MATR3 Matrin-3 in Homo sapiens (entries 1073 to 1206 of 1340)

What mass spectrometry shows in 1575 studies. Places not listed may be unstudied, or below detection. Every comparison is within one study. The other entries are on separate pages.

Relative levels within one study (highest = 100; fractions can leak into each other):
fractions of MDA-MB-231 cells: small extracellular vesicles 100, large extracellular vesicles 63, blebbisomes 52, motile vesicles 26

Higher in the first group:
50 µM morphine (24 h) vs untreated [extracellular vesicles released by primary human brain microvascular endothelial cells grown in culture]: 1.8-fold (n=3)
triple-negative breast tumor vs matched adjacent non-tumor tissue [surgically resected breast tissue from patients with triple-negative breast cancer]: 2-fold (n=9)
cysteine vs untreated [human cultured cells]: 1.6-fold (n=3)
90 days of differentiation vs undifferentiated stem cells [human neocortex-derived neuroepithelial stem cell cultures]: 1.8-fold (n=3)
YME1L siRNA vs control siRNA, in wild type [mitochondria isolated from human HEK293 cells]: 1.6-fold (n=3)
GTPBP8 knockout vs wild type [mitochondria isolated from human HEK293 cells]: 1.8-fold (n=3)
iPSC 201B7 vs parental dermal fibroblasts [human induced pluripotent stem cells 201B7 vs human dermal fibroblasts HDF1388 in culture]: 6-fold (n=3)
JC polyomavirus infection (day 14) vs mock infection [small extracellular vesicles from the supernatant of human iPSC-derived astrocytes]: 4.3-fold (n=4)
JC polyomavirus infection (day 21) vs mock infection [small extracellular vesicles from the supernatant of human iPSC-derived astrocytes]: 5.6-fold (n=4)
JC polyomavirus infection (day 28) vs mock infection [small extracellular vesicles from the supernatant of human iPSC-derived astrocytes]: 6.6-fold (n=4)
day 5 vs day 0 of doxycycline-induced NGN3 differentiation [human NGN3-inducible iPSC-derived neurons (NGN3m line) differentiated in culture]: 2.8-fold (n=3)
day 5 vs day 3 of doxycycline-induced NGN3 differentiation [human NGN3-inducible iPSC-derived neurons (NGN3m line) differentiated in culture]: 1.7-fold (n=3)
HSV-1 (MOI 1, 5 days) vs mock infection [human iPSC-derived (KOLF2.1J) neurons differentiated for 21 days]: 1.6-fold (n=3)
day 7 of differentiation vs day 0 iPSCs [human Ff-I01 iPSCs differentiated into hepatocyte-like cells in 2D culture]: 1.6-fold (n=3)
10-fold excess cysteine vs complete medium (24 h) [human K562 cells]: 1.6-fold (n=4)
differentiation day 1 (24 h) vs proliferating myoblasts (day -1) [immortalized human KM155C25 skeletal muscle satellite cells]: 1.3-fold (n=3)
differentiation day 3 (72 h) vs proliferating myoblasts (day -1) [immortalized human KM155C25 skeletal muscle satellite cells]: 1.7-fold (n=3)
differentiation day 4 (96 h) vs proliferating myoblasts (day -1) [immortalized human KM155C25 skeletal muscle satellite cells]: 1.9-fold (n=3)
lymphocyte-rich hepatocellular carcinoma vs adjacent normal tissue [formalin-fixed paraffin-embedded liver tissue from patients with hepatocellular carcinoma]: 1.9-fold (n=13)
lung adenocarcinoma vs matched adjacent normal lung [surgically resected lung tissue from lung adenocarcinoma patients]: 1.9-fold (n=22)
co-culture with neural progenitor cells vs spheroids alone [human MCF-7 breast cancer cells FACS-sorted from 3D spheroids]: 1.4-fold (n=4)
neural progenitor cells vs pluripotent stem cells [neural progenitor cells differentiated from human induced pluripotent stem cells vs human induced pluripotent stem cells]: 1.7-fold (n=6)
pancreatoblastoma vs normal [formalin-fixed paraffin-embedded pancreas tissue from people]: 2.2-fold (n=9)
5 uM brequinar (24 h) vs DMSO [human PaTu-8988T pancreatic cancer cells]: 1.5-fold (n=3)
TNF plus cycloheximide (24 h) vs before treatment [culture supernatant of human THP-1 cells]: 1.8-fold (n=4)
TNF plus Smac mimetic plus IDN-6556 (3 h) vs untreated [culture supernatant of human U937 cells]: 2.8-fold (n=4)
TNF plus Smac mimetic plus IDN-6556 (7 h) vs untreated [culture supernatant of human U937 cells]: 2.7-fold (n=4)

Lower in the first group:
day 120 vs day 0 of differentiation [human cerebral organoids derived from stem cells]: 1.3-fold (n=4)
inflamed Crohn's disease vs non-IBD control [colon mucosa from surgical resections of humans]: 1.7-fold (n=8)
cortical organoids (BrainPhys medium) vs undifferentiated iPSCs [10-week cortical organoids differentiated from human induced pluripotent stem cells vs human induced pluripotent stem cells (UCLiOO017-A-1 line)]: 1.8-fold (n=3)
conversion into adipocyte-like cells vs non-converted fibroblasts [normal human dermal fibroblasts cultured in vitro]: 1.7-fold (n=6)
cysteine-free medium vs complete medium (24 h) [human HEK293T cells]: 1.6-fold (n=4)
14 days on 2D polystyrene vs day 0 [CD34-positive hematopoietic stem cells from mobilized peripheral blood of healthy donors, expanded in vitro]: 2-fold (n=4)
14 days on 3D PDMS scaffolds vs day 0 [CD34-positive hematopoietic stem cells from mobilized peripheral blood of healthy donors, expanded in vitro]: 1.9-fold (n=4)
ionizing radiation-induced senescence vs proliferating cells [human hTERT RPE-1 retinal pigment epithelial cells]: 2-fold (n=4)
day 7 vs day 0 of differentiation [human imBMEP-A immortalized bone marrow erythroid progenitor cells]: 1.6-fold (n=8)
Inflachromene (5 days) vs untreated [proliferative early-passage human IMR90 lung fibroblasts]: 1.7-fold (n=3)
day 2 vs day 0 of neuronal differentiation [H9 human embryonic stem cells differentiating into induced neurons by NGN2 induction]: 1.4-fold (n=2)
day 40 neurons vs undifferentiated iPSCs [human iPSC-derived NGN2-induced glial-free excitatory neurons (igNeurons) differentiated from iPSCs]: 1.7-fold (n=3)
day 60 vs day 5 of maturation, wild type [human iPSC-derived cardiomyocytes]: 1.8-fold (n=3)
day 60 vs day 5 of maturation, cTnC D65A mutant [human iPSC-derived cardiomyocytes]: 1.5-fold (n=3)
iPSC-derived endothelial cells (day 21) vs undifferentiated iPSCs [human iPSC-derived endothelial cells vs human induced pluripotent stem cells]: 3.4-fold (n=3)
day 17 of differentiation vs day 0 [human induced pluripotent stem cells differentiated into keratinocytes in culture]: 2-fold (n=5)
day 21 of differentiation vs day 0 iPSCs [human Ff-I01 iPSCs differentiated into hepatocyte-like cells in 2D culture]: 1.9-fold (n=3)
heat shock (0 h recovery) vs mock shock [NP-40-soluble proteins of human K562 cells]: 2.3-fold (n=3)
heat shock (1 h recovery) vs mock shock [NP-40-soluble proteins of human K562 cells]: 1.9-fold (n=3)
heat shock (2 h recovery) vs mock shock [NP-40-soluble proteins of human K562 cells]: 1.9-fold (n=3)
heat shock (3 h recovery) vs mock shock [NP-40-soluble proteins of human K562 cells]: 1.9-fold (n=3)
MYLIP knockdown vs non-targeting control [lysosomes isolated by Lyso-IP from human K562 CRISPRi cells (total lysosomal extract)]: 1.7-fold (n=3)
ATP6V1E1 knockdown vs non-targeting control [lysosomes isolated by Lyso-IP from human K562 CRISPRi cells (total lysosomal extract)]: 2.3-fold (n=3)
hepatocellular carcinoma vs intrahepatic cholangiocarcinoma on normal liver [fresh-frozen tumour tissue from patients with liver or bile duct cancers]: 1.9-fold (n=6)
severe alcohol-related hepatitis vs healthy liver [RIPA-insoluble protein fraction of human liver tissue]: 1.9-fold (n=11)
CL1-5 cell line vs CL1-0 cell line [membrane proteins from human lung adenocarcinoma cell lines]: 3.3-fold (n=3)
palbociclib (7 days) vs DMSO, in serum-containing medium [human MDA-MB-231 breast cancer cells]: 1.9-fold (n=2)
palbociclib (7 days) vs DMSO, serum-free medium for the last 24 h [human MDA-MB-231 breast cancer cells]: 1.8-fold (n=3)
formalin-fixed paraffin-embedded vs fresh frozen preservation [WHO grade I meningioma tumour tissue from patients]: 2.9-fold (n=8)
M2c (M-CSF, then IL-10) vs M1 (GM-CSF, then LPS and IFN-γ) [primary human monocyte-derived macrophages differentiated in vitro from blood CD14+ monocytes]: 2.1-fold (n=4)
day 59 duct-like organoids vs day 13 pancreatic progenitors [pancreatic cells differentiated in vitro from human embryonic stem cell line HUES8]: 1.6-fold (n=3)
PC3 prostate cancer cells vs benign RWPE-1 cells, both in MEM [human PC3 prostate cancer cells vs human RWPE-1 benign prostate epithelial cells]: 1.9-fold (n=3)
day 8 vs day 0 of neuronal induction, 2D culture [human ReNcell neural stem cells differentiated into neurons]: 1.3-fold (n=2)
day 18 vs day 0 of neuronal induction, 2D culture [human ReNcell neural stem cells differentiated into neurons]: 1.6-fold (n=2)
palbociclib 6 days vs 2 days [human RPE1 cells arrested in G1 with palbociclib]: 1.3-fold (n=3)
6 h recovery vs no recovery after 1.75 mM formaldehyde, wild type [DNA-cross-linked proteins purified (PxP) from human RPE1 cells]: 2.8-fold (n=3)
6 h recovery vs no recovery after 1.75 mM formaldehyde, CSB knockout [DNA-cross-linked proteins purified (PxP) from human RPE1 cells]: 4.4-fold (n=3)
500 nM decitabine vs untreated [human SKOV3-IP1 ovarian cancer cells]: 2.4-fold (n=3)
periprosthetic joint infection vs non-infectious arthroplasty failure [sonicate fluid from arthroplasty components removed at revision surgery from people]: 2-fold (n=24)
lytic reactivation vs latent, both UV-crosslinked [XRNAX interphase extracts from KSHV-infected human TREx-BCBL1-RTA cells]: 1.6-fold (n=2)
aging vs control [human WI-38 fibroblast cells]: 2.2-fold

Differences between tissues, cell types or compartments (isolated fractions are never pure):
embryonal carcinoma cells vs foreskin fibroblasts [Homo sapiens]: 1.6-fold higher (n=3)
primary adipocytes vs stromal vascular fraction [Homo sapiens]: 2.1-fold lower (n=7)
anion exchange early peak vs protein extract [guanidine-HCl extracts of thoracic aortic aneurysm tissue from patients]: 2.5-fold higher (n=3)
CAF secretome vs colorectal cancer cell secretome [Homo sapiens culture medium]: 1.3-fold lower (n=9)
isolated cerebral vessels vs bulk cortical tissue [cortical brain tissue of healthy adult humans]: 3-fold higher (n=4)
nucleus vs cytoplasm in mock-infected cells [Homo sapiens cultured cells]: 190-fold higher (n=4)
exomeres vs extracellular vesicle pellet, 3D culture [conditioned medium of human DiFi colorectal cancer cells]: 8.1-fold lower (n=3)
supermeres vs extracellular vesicle pellet, 3D culture [conditioned medium of human DiFi colorectal cancer cells]: quantified only in EV pellet 3D (n=3)
dorsal subventricular zone vs cerebral cortex [formalin-fixed paraffin-embedded mid-gestation human fetal brain tissue (14-16 gestational weeks)]: 2.1-fold lower (n=6)
embryonic stem cells vs foreskin fibroblasts [Homo sapiens]: 2.2-fold higher (n=3)
epithelium overlying fibroblastic foci vs IPF alveoli [laser-capture microdissected formalin-fixed lung tissue from humans]: 2.1-fold higher (n=11)
foreskin fibroblasts vs H9 embryonic stem cells [Homo sapiens]: 1.5-fold lower (n=3)
foreskin fibroblasts vs HS980 embryonic stem cells [Homo sapiens]: 1.6-fold lower (n=3)
nuclear vs cytoplasmic fraction, mock-infected [Homo sapiens foreskin fibroblasts]: 150-fold higher (n=3)
red HAVOC partition vs bulk section [FFPE IDH-wild-type glioblastoma tissue sections]: 1.6-fold higher (n=3)
plasma membrane vs whole cell lysate [Homo sapiens HEK293 cells]: 11-fold lower (n=3)
nuclear fraction vs cytoplasmic fraction [Homo sapiens HEK293F cells]: 120-fold higher (n=4)
HT-29 cells vs iPSCs [Homo sapiens]: 1.5-fold lower (n=3)
HUVECs vs iPSCs [Homo sapiens]: 3.9-fold lower (n=3)
neurites vs somata, wild-type ZNF804A [Homo sapiens iPSC-derived cortical neurons]: 2.3-fold lower (n=5)
30,000 g pellet vs 10,000 g pellet [extracellular vesicles from conditioned medium of human Jurkat cells]: 1.7-fold lower (n=3)
100,000 g pellet vs 10,000 g pellet [extracellular vesicles from conditioned medium of human Jurkat cells]: 2.7-fold lower (n=3)
low-density vs normal-density neutrophils, both from G-CSF-treated donors [Homo sapiens]: 1.7-fold higher (n=6)
low-density vs normal-density neutrophils, both after surgery [Homo sapiens]: 3-fold higher (n=4)
MoVes vs small EVs [extracellular vesicles from human MDA-MB-231 breast cancer cells]: 3.5-fold lower (n=3)
monocytes vs CD8+ T cells [Homo sapiens]: 1.6-fold lower (n=4)
nucleus vs whole cell input [human neural stem cells]: 3.1-fold higher (n=4)
nucleus vs cytosol [human neural stem cells]: 4.3-fold higher (n=4)
stroma vs tumor epithelium [Homo sapiens]: 2.6-fold lower (n=15)
SCC-25 cells vs HSC-6 cells [Homo sapiens]: 1.6-fold lower (n=3)
tumor cell compartment vs stroma compartment, primary tumor [Homo sapiens]: 6.1-fold higher (n=12)
spinal cord vs cerebral cortex [formalin-fixed paraffin-embedded mid-gestation human fetal brain tissue (14-16 gestational weeks)]: 3.5-fold lower (n=6)
small extracellular vesicles vs cell lysate [human SW480 colorectal cancer cells]: quantified only in SW480 lysate (n=3)
small membrane-bound remnants vs cell lysate [human SW480 colorectal cancer cells]: 190-fold lower (n=3)
small membrane-bound remnants vs cell lysate [human SW620 colorectal cancer cells]: 210-fold lower (n=3)
extruded nanovesicles vs whole cell lysate [Homo sapiens trophectoderm stem cells]: 2.1-fold lower (n=5)
whole adipose tissue vs stromal vascular fraction [Homo sapiens]: 1.6-fold lower (n=7)

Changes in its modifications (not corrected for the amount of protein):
K608 acetylation (P43243): HDAC3 knockout with catalytically inactive HDAC3 vs wild type [human HAP1 cells]: 1.5-fold higher (n=3)
K637 acetylation (P43243): HDAC3 knockout with catalytically inactive HDAC3 vs wild type [human HAP1 cells]: 1.4-fold higher (n=3)
K698 acetylation (P43243): HDAC3 knockout with catalytically inactive HDAC3 vs wild type [human HAP1 cells]: 1.8-fold higher (n=3)
K719 acetylation (P43243): HDAC3 knockout with catalytically inactive HDAC3 vs wild type [human HAP1 cells]: 1.9-fold higher (n=3)
K770 ubiquitination (diGly remnant on lysine) (P43243): CCNF knockout vs wild type [human SH-SY5Y cells]: 1.9-fold lower (n=4)
K836 ubiquitination (GlyGly-Lys) (P43243): SARS-CoV-2 infection (24 h) vs mock [human A549-ACE2 cells]: 1.9-fold higher (n=4)
S109 phosphorylation (P43243): okadaic acid vs untreated [human retinal pigment epithelial cells]: 3.8-fold higher (n=3)
S11 phosphorylation (P43243): overnight delay vs direct processing, both snap-frozen [mononuclear cells from acute myeloid leukemia patient blood, snap-frozen]: 2.5-fold higher (n=2)
S11 phosphorylation (P43243): 10% serum (10 min) vs untreated [human ML-1 cells]: 1.8-fold higher (n=4)
S11 phosphorylation (P43243): vvDD-IL2 vaccinia virus infection vs mock [human PANC-1 pancreatic carcinoma cells]: 2.9-fold higher (n=4)
S11 phosphorylation (P43243): okadaic acid vs untreated [human retinal pigment epithelial cells]: 2-fold higher (n=3)
S118 phosphorylation (P43243): 10% serum (10 min) vs untreated [human ML-1 cells]: 3.6-fold lower (n=4)
S14 phosphorylation (P43243): overnight delay vs direct processing, both snap-frozen [mononuclear cells from acute myeloid leukemia patient blood, snap-frozen]: 4.2-fold higher (n=2)
S14 phosphorylation (P43243): vvDD-IL2 vaccinia virus infection vs mock [human PANC-1 pancreatic carcinoma cells]: 1.6-fold higher (n=4)
S14 phosphorylation (P43243): okadaic acid vs untreated [human retinal pigment epithelial cells]: 2.9-fold higher (n=3)
S14 phosphorylation (P43243): LB-100 (4 µM, 12 h) vs untreated [human SW-480 colorectal adenocarcinoma cells]: 2.8-fold higher (n=4)
S157 phosphorylation (P43243): 10% serum (10 min) vs untreated [human cardiac myocytes (HCM) in culture]: 3.1-fold higher (n=4)
S157 phosphorylation (P43243): 10% serum (10 min) vs untreated [human HaCaT cells]: 6.2-fold higher (n=4)
S157 phosphorylation (P43243): 10% serum (10 min) vs untreated [human ML-1 cells]: 1.6-fold higher (n=4)
S157 phosphorylation (P43243): vvDD-IL2 vaccinia virus infection vs mock [human PANC-1 pancreatic carcinoma cells]: 2.5-fold higher (n=4)
S157 phosphorylation (P43243): DYRK1A(WT)-SFB overexpression vs parental [human RPE-1 retinal pigment epithelial cells]: 2.2-fold lower (n=4)
S157 phosphorylation (P43243): kinase-dead DYRK1A(K188R)-SFB vs wild-type DYRK1A-SFB overexpression [human RPE-1 retinal pigment epithelial cells]: 1.6-fold higher (n=4)
S164 phosphorylation (P43243): activation for 6 h vs unstimulated [human Jurkat T cells]: 2.7-fold higher (n=3)
S164 phosphorylation (P43243): vvDD-IL2 vaccinia virus infection vs mock [human PANC-1 pancreatic carcinoma cells]: 1.6-fold higher (n=4)
S164 phosphorylation (P43243): differentiated adipocytes (solvent) vs preadipocytes [differentiated human SGBS adipocytes at day 12 vs human SGBS preadipocytes]: 2.4-fold lower (n=4)
S164 phosphorylation (P43243): 4 days vs 0 min of differentiation [human pluripotent stem cells differentiating into cerebral organoids]: 1.4-fold higher (n=4)
S164 phosphorylation (P43243): 8 days vs 0 min of differentiation [human pluripotent stem cells differentiating into cerebral organoids]: 1.4-fold higher (n=4)
S188 phosphorylation (P43243): hypoxia and glucose deprivation vs normoxia and glucose-replete [human 5637 bladder cancer cells]: 2.1-fold higher (n=3)